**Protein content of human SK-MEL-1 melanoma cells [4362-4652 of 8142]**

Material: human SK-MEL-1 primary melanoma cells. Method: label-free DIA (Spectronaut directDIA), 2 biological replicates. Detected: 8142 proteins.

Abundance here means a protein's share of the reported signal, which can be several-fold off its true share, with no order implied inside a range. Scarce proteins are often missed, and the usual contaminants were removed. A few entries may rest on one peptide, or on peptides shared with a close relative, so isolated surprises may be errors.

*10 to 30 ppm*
Gene	Description
ABCB6	ATP-binding cassette sub-family B member 6
ABCB8	Mitochondrial potassium channel ATP-binding subunit
ABHD16A	Phosphatidylserine lipase ABHD16A
ACBD6	Acyl-CoA-binding domain-containing protein 6
ACSF3	Malonate--CoA ligase ACSF3, mitochondrial
ACSS3	Acyl-CoA synthetase short-chain family member 3, mitochondrial
ACY1	Aminoacylase-1
ADAM9	Disintegrin and metalloproteinase domain-containing protein 9
ADGRG6	Adhesion G-protein coupled receptor G6
ADIPOR1	Adiponectin receptor protein 1
AGAP1	Arf-GAP with GTPase, ANK repeat and PH domain-containing protein 1
AGPAT3	1-acyl-sn-glycerol-3-phosphate acyltransferase gamma
ALDH1L2	Mitochondrial 10-formyltetrahydrofolate dehydrogenase
ANAPC4	Anaphase-promoting complex subunit 4
ANLN	Anillin
AP5Z1	AP-5 complex subunit zeta-1
APBB2	Amyloid beta precursor protein binding family B member 2
APIP	Methylthioribulose-1-phosphate dehydratase
ARAP3	Arf-GAP with Rho-GAP domain, ANK repeat and PH domain-containing protein 3
ARHGAP35	Rho GTPase-activating protein 35
ARID1B	AT-rich interactive domain-containing protein 1B
ARIH2	E3 ubiquitin-protein ligase ARIH2
ASB14	Ankyrin repeat and SOCS box protein 14
ATAD2	ATPase family AAA domain-containing protein 2
ATE1	Arginyl-tRNA--protein transferase 1
ATF7	Cyclic AMP-dependent transcription factor ATF-7
ATG13	Autophagy-related protein 13
ATG7	Ubiquitin-like modifier-activating enzyme ATG7
ATG9A	Autophagy-related protein 9A
ATRAID	All-trans retinoic acid-induced differentiation factor
AURKA	Aurora kinase A
BDH2	Dehydrogenase/reductase SDR family member 6
BMP2K	BMP-2-inducible protein kinase
BRD3	Bromodomain-containing protein 3
BUD13	BUD13 homolog
BUD23	18S rRNA (guanine-N(7))-methyltransferase
C19orf25	UPF0449 protein C19orf25
C19orf53	Leydig cell tumor 10 kDa protein homolog
C1orf122	Uncharacterized protein C1orf122
CASKIN2	Caskin-2
CBX4	E3 SUMO-protein ligase CBX4
CCDC25	Coiled-coil domain-containing protein 25
CD55	Complement decay-accelerating factor
CDC123	Translation initiation factor eIF2 assembly protein
CDC26	Anaphase-promoting complex subunit CDC26
CDK6	Cyclin-dependent kinase 6
CENPB	Major centromere autoantigen B
CEP170B	Centrosomal protein of 170 kDa protein B
CERS2	Ceramide synthase 2
CHST11	Carbohydrate sulfotransferase 11
CHURC1	Protein Churchill
CIB1	Calcium and integrin-binding protein 1
CLCN5	H(+)/Cl(-) exchange transporter 5
CMTM6	CKLF-like MARVEL transmembrane domain-containing protein 6
CNOT8	CCR4-NOT transcription complex subunit 8
COMMD10	COMM domain-containing protein 10
COMMD5	COMM domain-containing protein 5
COQ10B	Coenzyme Q-binding protein COQ10 homolog B, mitochondrial
CRAT	Carnitine O-acetyltransferase
CSNK1E	Casein kinase I isoform epsilon
CSNK1G2	Casein kinase I isoform gamma-2
CTBS	Di-N-acetylchitobiase
CXorf38	Uncharacterized protein CXorf38
CYFIP2	Cytoplasmic FMR1-interacting protein 2
CYTH1	Cytohesin-1
D2HGDH	D-2-hydroxyglutarate dehydrogenase, mitochondrial
DDX28	Probable ATP-dependent RNA helicase DDX28
DDX49	Probable ATP-dependent RNA helicase DDX49
DDX52	Probable ATP-dependent RNA helicase DDX52
DENND10	DENN domain-containing protein 10
DPH5	Diphthine methyl ester synthase
DPY19L1	Protein C-mannosyl-transferase DPY19L1
EEFSEC	Selenocysteine-specific elongation factor
EIF1AD	Probable RNA-binding protein EIF1AD
EIF1AX	Eukaryotic translation initiation factor 1A, X-chromosomal
EOGT	EGF domain-specific O-linked N-acetylglucosamine transferase
EP300	Histone acetyltransferase p300
ERCC1	DNA excision repair protein ERCC-1
ERCC2	General transcription and DNA repair factor IIH helicase subunit XPD
FAM118B	Protein FAM118B
FAM133B	Protein FAM133B
FANCD2	Fanconi anemia group D2 protein
FARS2	Phenylalanine--tRNA ligase, mitochondrial
FASTKD1	FAST kinase domain-containing protein 1, mitochondrial
FMC1	Protein FMC1 homolog
FNTB	Protein farnesyltransferase subunit beta
FUNDC1	FUN14 domain-containing protein 1
FZD7	Frizzled-7
GABARAPL1	Gamma-aminobutyric acid receptor-associated protein-like 1
GBP2	Guanylate-binding protein 2
GCC1	GRIP and coiled-coil domain-containing protein 1
GCC2	GRIP and coiled-coil domain-containing protein 2
GCFC2	Intron Large complex component GCFC2
GEMIN6	Gem-associated protein 6
GLE1	mRNA export factor GLE1
GLMN	Glomulin
GNA13	Guanine nucleotide-binding protein subunit alpha-13
GNL3L	Guanine nucleotide-binding protein-like 3-like protein
GOLGA3	Golgin subfamily A member 3
GOLGA7	Golgin subfamily A member 7
GOLPH3L	Golgi phosphoprotein 3-like
GPALPP1	GPALPP motifs-containing protein 1
GPATCH8	G patch domain-containing protein 8
GPSM1	G-protein-signaling modulator 1
GRK6	G protein-coupled receptor kinase 6
GRPEL2	GrpE protein homolog 2, mitochondrial
GSTM4	Glutathione S-transferase Mu 4
GTF3C1	General transcription factor 3C polypeptide 1
GTF3C3	General transcription factor 3C polypeptide 3
GTPBP6	Putative GTP-binding protein 6
GULP1	PTB domain-containing engulfment adapter protein 1
GUSB	Beta-glucuronidase
HEATR5B	HEAT repeat-containing protein 5B
HELZ	Probable helicase with zinc finger domain
HERC5	E3 ISG15--protein ligase HERC5
HMGN5	High mobility group nucleosome-binding domain-containing protein 5
HMOX1	Heme oxygenase 1
HRAS	GTPase HRas
INPP4A	Inositol polyphosphate-4-phosphatase type I A
INTS4	Integrator complex subunit 4
INTS5	Integrator complex subunit 5
IRS2	Insulin receptor substrate 2
ITGA11	Integrin alpha-11
ITPKA	Inositol-trisphosphate 3-kinase A
ITSN1	Intersectin-1
JUP	Junction plakoglobin
KCMF1	E3 ubiquitin-protein ligase KCMF1
KDM5C	Lysine-specific demethylase 5C
KDSR	3-ketodihydrosphingosine reductase
KIF1A	Kinesin-like protein KIF1A
KIF23	Kinesin-like protein KIF23
KIF2C	Kinesin-like protein KIF2C
L1CAM	Neural cell adhesion molecule L1
LMF2	Lipase maturation factor 2
LRRC20	Leucine-rich repeat-containing protein 20
LTN1	E3 ubiquitin-protein ligase listerin
MAEA	E3 ubiquitin-protein transferase MAEA
MAP7D1	MAP7 domain-containing protein 1
MBLAC2	Acyl-coenzyme A thioesterase MBLAC2
MBNL2	Muscleblind-like protein 2
MED16	Mediator of RNA polymerase II transcription subunit 16
MED25	Mediator of RNA polymerase II transcription subunit 25
MED4	Mediator of RNA polymerase II transcription subunit 4
MEF2D	Myocyte-specific enhancer factor 2D
METTL13	eEF1A lysine and N-terminal methyltransferase
METTL15	12S rRNA N(4)-cytidine methyltransferase METTL15
MOB2	MOB kinase activator 2
MPDZ	Multiple PDZ domain protein
MRM3	rRNA methyltransferase 3, mitochondrial
MT-CO3	Cytochrome c oxidase subunit 3
MTG2	Mitochondrial ribosome-associated GTPase 2
MTHFD1L	Monofunctional C1-tetrahydrofolate synthase, mitochondrial
MTMR1	Phosphatidylinositol-3-phosphate phosphatase MTMR1
MYOM1	Myomesin-1
NCAM1	Neural cell adhesion molecule 1
NCAPH2	Condensin-2 complex subunit H2
NCKIPSD	NCK-interacting protein with SH3 domain
NFXL1	NF-X1-type zinc finger protein NFXL1
NFYA	Nuclear transcription factor Y subunit alpha
NKTR	NK-tumor recognition protein
NOB1	RNA-binding protein NOB1
NSL1	Kinetochore-associated protein NSL1 homolog
NSRP1	Nuclear speckle splicing regulatory protein 1
NUDT12	NAD-capped RNA hydrolase NUDT12
NUF2	Kinetochore protein Nuf2
NUP210	Nuclear pore membrane glycoprotein 210
OAS3	2'-5'-oligoadenylate synthase 3
ODR4	Protein odr-4 homolog
ORC4	Origin recognition complex subunit 4
ORMDL2	ORM1-like protein 2
OSBPL11	Oxysterol-binding protein-related protein 11
OTUD4	OTU domain-containing protein 4
P3H1	Prolyl 3-hydroxylase 1
PADI3	Protein-arginine deiminase type-3
PCCA	Propionyl-CoA carboxylase alpha chain, mitochondrial
PCYOX1L	Prenylcysteine oxidase 1-like
PHF2	Lysine-specific demethylase PHF2
PHLDA2	Pleckstrin homology-like domain family A member 2
PIGS	GPI-anchor transamidase component PIGS
PIK3CA	Phosphatidylinositol 4,5-bisphosphate 3-kinase catalytic subunit alpha isoform
PIK3CB	Phosphatidylinositol 4,5-bisphosphate 3-kinase catalytic subunit beta isoform
PLD1	Phospholipase D1
PLEKHB2	Pleckstrin homology domain-containing family B member 2
PLEKHF1	Pleckstrin homology domain-containing family F member 1
POFUT2	GDP-fucose protein O-fucosyltransferase 2
POLA1	DNA polymerase alpha catalytic subunit
POLG	DNA polymerase subunit gamma-1
POU2F1	POU domain, class 2, transcription factor 1
PPAN	Suppressor of SWI4 1 homolog
PRAF2	PRA1 family protein 2
PRIM1	DNA primase small subunit
PRKAR2B	cAMP-dependent protein kinase type II-beta regulatory subunit
PRKRIP1	PRKR-interacting protein 1
PRUNE2	Protein prune homolog 2
PTCD1	Pentatricopeptide repeat-containing protein 1, mitochondrial
PTGR1	Prostaglandin reductase 1
PTPMT1	Phosphatidylglycerophosphatase and protein-tyrosine phosphatase 1
PTPRE	Receptor-type tyrosine-protein phosphatase epsilon
PTTG1	Securin
PUM3	Pumilio homolog 3
QPCT	Glutaminyl-peptide cyclotransferase
QTRT1	Queuine tRNA-ribosyltransferase catalytic subunit 1
RAB8B	Ras-related protein Rab-8B
RAD9A	Cell cycle checkpoint control protein RAD9A
RAPGEF4	Rap guanine nucleotide exchange factor 4
RAPGEF6	Rap guanine nucleotide exchange factor 6
RBCK1	RanBP-type and C3HC4-type zinc finger-containing protein 1
RBPJ	Recombining binding protein suppressor of hairless
RBPMS2	RNA-binding protein with multiple splicing 2
RCOR3	REST corepressor 3
RDH14	Retinol dehydrogenase 14
RINT1	RAD50-interacting protein 1
RNF113A	E3 ubiquitin-protein ligase RNF113A
RPAIN	RPA-interacting protein
RPL37	Large ribosomal subunit protein eL37
RPRD1A	Regulation of nuclear pre-mRNA domain-containing protein 1A
SDC1	Syndecan-1
SEPHS2	Selenide, water dikinase 2
SERINC1	Serine incorporator 1
SETD1A	Histone-lysine N-methyltransferase SETD1A
SFT2D3	Vesicle transport protein SFT2C
SLC16A7	Monocarboxylate transporter 2
SLC25A19	Mitochondrial thiamine pyrophosphate carrier
SLC25A32	Solute carrier family 25 member 32
SLC25A35	Solute carrier family 25 member 35
SLC25A46	Mitochondrial outer membrane protein SLC25A46
SLC33A1	Acetyl-coenzyme A transporter 1
SLC35E1	Solute carrier family 35 member E1
SLC39A1	Zinc transporter ZIP1
SLC39A7	Zinc transporter SLC39A7
SLC49A4	Solute carrier family 49 member 4
SLC9A3	Sodium/hydrogen exchanger 3
SLC9A6	Sodium/hydrogen exchanger 6
SMAD2	Mothers against decapentaplegic homolog 2
SNX11	Sorting nexin-11
SNX7	Sorting nexin-7
SPECC1	Cytospin-B
ST3GAL6	Type 2 lactosamine alpha-2,3-sialyltransferase
STAMBPL1	AMSH-like protease
STARD7	StAR-related lipid transfer protein 7, mitochondrial
STBD1	Starch-binding domain-containing protein 1
SUZ12	Polycomb protein SUZ12
SYTL2	Synaptotagmin-like protein 2
TBC1D1	TBC1 domain family member 1
TEAD1	Transcriptional enhancer factor TEF-1
TEX2	Testis-expressed protein 2
TFCP2	Alpha-globin transcription factor CP2
THOC5	THO complex subunit 5
TIMM29	Mitochondrial import inner membrane translocase subunit Tim29
TJP2	Tight junction protein 2
TK2	Thymidine kinase 2, mitochondrial
TLNRD1	Talin rod domain-containing protein 1
TMEM101	Transmembrane protein 101
TMEM120A	Transmembrane protein 120A
TMEM164	Transmembrane protein 164
TMEM245	Transmembrane protein 245
TMEM41B	Transmembrane protein 41B
TMEM63A	Mechanosensitive cation channel TMEM63A
TMUB1	Transmembrane and ubiquitin-like domain-containing protein 1
TNKS1BP1	182 kDa tankyrase-1-binding protein
TP53BP2	Apoptosis-stimulating of p53 protein 2
TRABD	TraB domain-containing protein
TRAF6	TNF receptor-associated factor 6
TRAPPC12	Trafficking protein particle complex subunit 12
TRAPPC13	Trafficking protein particle complex subunit 13
TRIM3	Tripartite motif-containing protein 3
TRMT6	tRNA (adenine(58)-N(1))-methyltransferase non-catalytic subunit TRM6
TRMT61A	tRNA (adenine(58)-N(1))-methyltransferase catalytic subunit TRMT61A
TRNAU1AP	tRNA selenocysteine 1-associated protein 1
TRRAP	Transformation/transcription domain-associated protein
TSEN15	tRNA-splicing endonuclease subunit Sen15
TSKU	Tsukushi
TXLNG	Gamma-taxilin
UBE2B	Ubiquitin-conjugating enzyme E2 B
UBE2G1	Ubiquitin-conjugating enzyme E2 G1
UPF2	Regulator of nonsense transcripts 2
UQCC6	Ubiquinol-cytochrome c reductase complex assembly factor 6
URI1	Unconventional prefoldin RPB5 interactor 1
USP13	Ubiquitin carboxyl-terminal hydrolase 13
USP34	Ubiquitin carboxyl-terminal hydrolase 34
USP36	Ubiquitin carboxyl-terminal hydrolase 36
UTP25	U3 small nucleolar RNA-associated protein 25 homolog
VAT1L	Synaptic vesicle membrane protein VAT-1 homolog-like
VPS72	Vacuolar protein sorting-associated protein 72 homolog
WASHC3	WASH complex subunit 3
WDR48	WD repeat-containing protein 48
WDR81	WD repeat-containing protein 81
XPO6	Exportin-6
YY1	Transcriptional repressor protein YY1
ZMYND8	MYND-type zinc finger-containing chromatin reader ZMYND8
ZNF830	Zinc finger protein 830